pcrA (ATP-dependent DNA helicase PcrA) in Clostridioides difficile

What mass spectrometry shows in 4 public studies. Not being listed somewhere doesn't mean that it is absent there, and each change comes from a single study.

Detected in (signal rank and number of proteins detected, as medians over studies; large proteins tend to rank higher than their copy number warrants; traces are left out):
- spores  #420 of 1100 (1 study)
- cultured cells  #840 of 1700 (2 studies, 760 to 910)
- cultured cells (Clostridioides difficile with Agathobacter rectalis)  #890 of 1700 (1 study)

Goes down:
- Clostridioides difficile ATCC 9689 cells grown in RCM medium in a transwell bottom chamber; co-culture with Bifidobacterium longum (separated by transwell membrane, 10 h) vs monoculture: 5.5x (n=4)